**SOK1 – Protein SOK1 in Saccharomyces cerevisiae [P40317]**

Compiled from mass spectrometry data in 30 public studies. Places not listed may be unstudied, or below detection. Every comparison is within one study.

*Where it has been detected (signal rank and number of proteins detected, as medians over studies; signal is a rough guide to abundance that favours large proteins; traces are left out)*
meiotic cells | no. 1600 of 2600 (1 study)
cultured cells | no. 2400 of 3900 (17 studies, middle half 1700 to 2600)

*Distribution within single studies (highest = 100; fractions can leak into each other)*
fractions of cultured cells: 30 kDa filter retentate 100, 50 kDa filter retentate 50, 100 kDa filter retentate 19

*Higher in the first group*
wild-type Saccharomyces cerevisiae cells grown in SCD medium | tunicamycin (4 h) vs untreated | 1.6x (n=4)
wild-type Saccharomyces cerevisiae cells grown in SCD medium | rpn4 deletion vs wild type, both untreated | 1.6x (n=4)
Saccharomyces cerevisiae chemostat cultures at dilution rate 0.2 per hour | nitrogen limitation (C/N 30) vs carbon limitation | 1.4x (n=2)
Saccharomyces cerevisiae chemostat cultures at dilution rate 0.2 per hour | nitrogen limitation (C/N 50) vs carbon limitation | 1.4x (n=2)
Saccharomyces cerevisiae BY4741 cells | 2 h glycerol at 37°C vs glucose, wild type | 1.6x (n=4)
Saccharomyces cerevisiae cells | ethanol vs glucose as carbon source, wild type | 2.8x (n=4)
whole cells of Saccharomyces cerevisiae strain BY4741 | oleate vs glucose as carbon source | 2.6x (n=4)

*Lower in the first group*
glucose-limited chemostat cultures of Saccharomyces cerevisiae CEN.PK113-7D | two-compartment scale-down system with glucose gradients vs single well-mixed chemostat | 1.5x (n=18)
Saccharomyces cerevisiae W303-derived yeast cells | atg13 deletion vs wild type, both under nitrogen starvation | 1.8x (n=3)
Saccharomyces cerevisiae W303-derived yeast cells | atg13 pho81 double deletion vs wild type, both under nitrogen starvation | 1.6x (n=3)

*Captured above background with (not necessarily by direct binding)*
pull-downs from Saccharomyces cerevisiae cell lysates | microcystin-LR beads (rapamycin-treated cells) vs empty beads | 2.2x (n=3)
pull-downs from Saccharomyces cerevisiae cell lysates | microcystin-LR beads (exponentially growing cells) vs empty beads | 2.9x (n=3)

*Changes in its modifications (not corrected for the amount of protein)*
S191 phosphorylation (P40317): Saccharomyces cerevisiae cells grown in synthetic dextrose complete medium | rapamycin for 1 h vs untreated, in npr1 deletion cells | 1.5x lower (n=3)
S191 phosphorylation (P40317): Saccharomyces cerevisiae cells grown in SD medium | heat shock vs exponential growth, both untreated | 2.1x lower (n=3)
S191 phosphorylation (P40317): Saccharomyces cerevisiae BY4741 cells | starvation vs exponential growth | 2.3x higher (n=2)
S193 phosphorylation (P40317): Saccharomyces cerevisiae cells grown in SD medium | heat shock vs exponential growth, both untreated | 1.7x lower (n=3)
S245 phosphorylation (P40317): Saccharomyces cerevisiae cells grown in SD medium | 8 days of starvation vs exponential growth, both untreated | 12x higher (n=3)
S245 phosphorylation (P40317): Saccharomyces cerevisiae BY4741 cells | starvation vs exponential growth | 3.8x higher (n=2)
S258 phosphorylation (P40317): Saccharomyces cerevisiae wild-type cells grown in synthetic dextrose complete medium | nitrogen starvation vs exponential growth, wild type | 1.6x higher (n=6)
S259 phosphorylation (P40317): Saccharomyces cerevisiae cells grown in SD medium | 8 days of starvation vs exponential growth, both untreated | quantified only in day 8 untreated (n=3)
S37 phosphorylation (P40317): Saccharomyces cerevisiae cells grown in SD medium | PKA inhibitor vs untreated, in exponential growth | 2.9x higher (n=3)
S37 phosphorylation (P40317): Saccharomyces cerevisiae cells grown in SD medium | 8 days of starvation vs exponential growth, both untreated | 4.7x higher (n=3)
S53 phosphorylation (P40317): Saccharomyces cerevisiae cells grown in SD medium | 8 days of starvation vs exponential growth, both untreated | 2.2x higher (n=3)
S77 phosphorylation (P40317): Saccharomyces cerevisiae wild-type cells grown in synthetic dextrose complete medium | nitrogen starvation vs exponential growth, wild type | 2.3x lower (n=6)
S83 phosphorylation (P40317): Saccharomyces cerevisiae wild-type cells grown in synthetic dextrose complete medium | nitrogen starvation vs exponential growth, wild type | 1.8x lower (n=6)
T112 phosphorylation (P40317): Saccharomyces cerevisiae wild-type cells grown in synthetic dextrose complete medium | nitrogen starvation vs exponential growth, wild type | 1.5x higher (n=6)